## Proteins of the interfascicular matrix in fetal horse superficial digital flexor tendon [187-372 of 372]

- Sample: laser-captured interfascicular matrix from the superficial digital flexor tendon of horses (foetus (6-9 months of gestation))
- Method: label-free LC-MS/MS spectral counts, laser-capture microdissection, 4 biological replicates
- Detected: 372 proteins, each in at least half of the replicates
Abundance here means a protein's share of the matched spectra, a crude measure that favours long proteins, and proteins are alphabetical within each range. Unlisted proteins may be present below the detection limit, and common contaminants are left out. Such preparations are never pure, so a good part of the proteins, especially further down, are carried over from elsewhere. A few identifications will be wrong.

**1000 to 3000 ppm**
AHNAK nucleoprotein 2 (A0A9L0RKS4); 60S ribosomal protein L6 (A0A9L0T3L1); Phosphoglycerate kinase (A0A9R1SNF5); ARF GTPase 1 (ARF1); Cadherin-13 (CDH13); Elongation factor 1-delta (EEF1D); 14-3-3 protein epsilon (F6XA04); Four and a half LIM domains protein 1 (FHL1); peptidylprolyl isomerase (FKBP10); Rab GDP dissociation inhibitor (GDI2); G protein subunit beta 2 (GNB2); Heat shock protein beta-6 (HSPB6); Large ribosomal subunit protein eL24 (RPL24); 40S ribosomal protein S24 (RPS24); Small ribosomal subunit protein eS25 (RPS25); Protein S100 (S100A4); Septin (SEPTIN11); Splicing factor proline and glutamine rich (SFPQ); ADP/ATP translocase (SLC25A5); Sorcin (SRI); Serine/arginine-rich splicing factor 1 (SRSF1); Tropomyosin 2 (TPM2); Versican core protein (VCAN); von Willebrand factor (VWF).

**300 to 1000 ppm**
Cystatin domain-containing protein (A0A9L0R1T4); Parathymosin (A0A9L0R2D4); Large ribosomal subunit protein eL43 (A0A9L0S029); Cystatin LXN-type domain-containing protein (A0A9L0S1Q2); 60S acidic ribosomal protein P0 (A0A9R1SD87); P-type phospholipid transporter (ABCA4); ABI family member 3 binding protein (ABI3BP); Actin-related protein 2 (ACTR2); Adenosine kinase (ADK); Annexin (ANXA7); Adenine phosphoribosyltransferase (APRT); ADP-ribosylation factor (ARF4); Rho GDP-dissociation inhibitor 1 (ARHGDIA); Asporin (ASPN).
Barrier-to-autointegration factor (BANF1); Calumenin (CALU); Calpain-1 catalytic subunit (CAPN1); F-actin-capping protein subunit alpha (CAPZA1); F-actin-capping protein subunit beta (CAPZB); Caveolae associated protein 3 (CAVIN3); T-complex protein 1 subunit delta (CCT4); T-complex protein 1 subunit epsilon (CCT5); CD34 molecule (CD34); C-type lectin domain family 3 member B (CLEC3B); Clathrin light chain (CLTA); Cytosolic non-specific dipeptidase (CNDP2); Collagen alpha-1(XV) chain (COL15A1); Collagen type IV alpha 1 chain (COL4A1).
Collagen type IV alpha 2 chain (COL4A2); Collagen type V alpha 2 chain (COL5A2); Cartilage oligomeric matrix protein (COMP); Coatomer subunit alpha (COPA); Coatomer subunit beta' (COPB2); Coronin (CORO1B); Coronin (CORO1C); Copine-3 (CPNE3); NADH-cytochrome b5 reductase (CYB5R3); DDAH family member 2, ADMA-independent (DDAH2); Dolichyl-diphosphooligosaccharide--protein glycosyltransferase 48 kDa subunit (DDOST); Elongation factor 1-gamma (EEF1G); RNA helicase (EIF4A1); Protein 4.1 (EPB41L2).
Endoplasmic reticulum resident protein 29 (ERP29); Glutathione S-transferase (F6Z2I7); Fascin (FSCN1); Neutral alpha-glucosidase AB (GANAB); Guanine nucleotide-binding protein G(i) subunit alpha-2 (GNAI2); H1.10 linker histone (H1-10); H1.3 linker histone, cluster member (H1-2); Histone H2A (H2AZ1); Vigilin (HDLBP); High mobility group protein B1 (HMGB1); Heterogeneous nuclear ribonucleoprotein A3 (HNRNPA3); Heteroous nuclear ribonucleoprotein C (HNRNPC); Heteroous nuclear ribonucleoprotein H1 (HNRNPH1); Heteroous nuclear ribonucleoprotein H3 (HNRNPH3).
Heteroous nuclear ribonucleoprotein L (HNRNPL); 10 kDa heat shock protein, mitochondrial (HSPE1); Inter-alpha-trypsin inhibitor heavy chain H1 (ITIH1); Lamina-associated polypeptide 2, isoforms beta/gamma-like protein (K9KAP4); Laminin subunit alpha-5 (LAMA5); Laminin subunit beta-1 (LAMB1); L-lactate dehydrogenase (LDHB); glutathione transferase (LOC100053249); Microtubule associated protein 1B (MAP1B); Microtubule-associated protein (MAP4); Myristoylated alanine-rich C-kinase substrate (MARCKS); Cell surface glycoprotein MUC18 (MCAM); Macrophage migration inhibitory factor (MIF); Myeloid associated differentiation marker (MYADM).
Myosin light chain 9 (MYL9); Niban apoptosis regulator 1 (NIBAN1); Non-POU domain-containing octamer-binding protein (NONO); Nuclear casein kinase and cyclin dependent kinase substrate 1 (NUCKS1); protein deglycase (PARK7); Poly(rC) binding protein 1 (PCBP1); Platelet endothelial cell adhesion molecule (PECAM); Plastin-3 (PLS3); thioredoxin-dependent peroxiredoxin (PRDX4); Proline and arginine rich end leucine rich repeat protein (PRELP); Proteasome subunit beta type-1 (PSMB1); Proteasome subunit beta (PSMB6); Alpha-1,4 glucan phosphorylase (PYGB); small monomeric GTPase (RAB5C).
small monomeric GTPase (RAC3); small monomeric GTPase (RAP1B); Large ribosomal subunit protein uL5 (RPL11); Large ribosomal subunit protein uL13 (RPL13A); Ribosomal protein L19 (RPL19); Ribosomal protein L26 (RPL26); Large ribosomal subunit protein eL28 (RPL28); Large ribosomal subunit protein eL31 (RPL31); Large ribosomal subunit protein eL34 (RPL34); Large ribosomal subunit protein uL4 (RPL4); Large ribosomal subunit protein uL30 (RPL7); 60S ribosomal protein L7a (RPL7A); Large ribosomal subunit protein uL2 (RPL8); Dolichyl-diphosphooligosaccharide--protein glycosyltransferase subunit 1 (RPN1).
40S ribosomal protein S12 (RPS12); Small ribosomal subunit protein uS15 (RPS13); Small ribosomal subunit protein uS11 (RPS14); Small ribosomal subunit protein uS9 (RPS16); Small ribosomal subunit protein uS5 (RPS2); 40S ribosomal protein S26 (RPS26); 40S ribosomal protein S6 (RPS6); Ribosome-binding protein 1 (RRBP1); Protein S100-A10 (S100A10); small monomeric GTPase (SAR1A); SEC61 translocon subunit beta (SEC61B); SET nuclear proto-onco (SET); Solute carrier family 25 member 3 (SLC25A3); Superoxide dismutase [Cu-Zn] (SOD1).
Activated RNA polymerase II transcriptional coactivator p15 (SUB1); Protein-glutamine gamma-glutamyltransferase 2 (TGM2); Thymosin beta-4 (TMSB4); Tenomodulin (TNMD); Tenascin XB (TNXB); Thioredoxin (TXN); Thioredoxin domain-containing protein 5 (TXNDC5); Ubiquitin-like modifier-activating enzyme 1 (UBA1); Synaptic vesicle membrane protein VAT-1 homolog (VAT1); Non-selective voltage-gated ion channel VDAC1 (VDAC1); Non-selective voltage-gated ion channel VDAC2 (VDAC2); WD repeat-containing protein 1 (WDR1); 14-3-3 protein theta (YWHAQ).

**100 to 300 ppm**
RNA-binding protein FUS (A0A3Q2H1Y2); Large ribosomal subunit protein eL20 (A0A9L0TMK5); Adenylate kinase isoenzyme 1 (AK1); A-kinase anchoring protein 12 (AKAP12); Aldo-keto reductase family 1 member A1 (AKR1A1); AP complex subunit beta (AP2B1); PRA1 family protein (ARL6IP5); Arp2/3 complex 34 kDa subunit (ARPC2); ATP synthase subunit gamma (ATP5F1C); Basal cell adhesion molecule (BCAM); Complement C3 (C3); Chaperonin containing TCP1 subunit 6A (CCT6A); Complement component C1q receptor (CD93); Cell division control protein 42 homolog (CDC42); Chloride intracellular channel protein 1 (CLIC1); EMILIN-1 (EMILIN1); Endoplasmic reticulum resident protein 44 (ERP44); peptidylprolyl isomerase (FKBP9); Vitamin D-binding protein (GC); Lysosome-associated membrane glycoprotein 2 (LAMP2); Ribosomal protein S4 X-linked (LOC111771821); Matrin-3 (MATR3); Myosin light chain kinase, smooth muscle (MYLK); Proliferation-associated protein 2G4 (PA2G4); type I protein arginine methyltransferase (PRMT1); Ras-related protein Rab-7a (RAB7A).
RB binding protein 7, chromatin remodeling factor (RBBP7); RNA binding motif protein X-linked (RBMX); Large ribosomal subunit protein eL22 (RPL22); Large ribosomal subunit protein eL30 (RPL30); 40S ribosomal protein S7 (RPS7); Signal peptidase complex catalytic subunit SEC11 (SEC11A); Staphylococcal nuclease domain-containing protein (SND1); Stathmin (STMN1); T-complex protein 1 subunit alpha (TCP1); Transketolase (TKT); Nucleoporin 210 like (TPM3).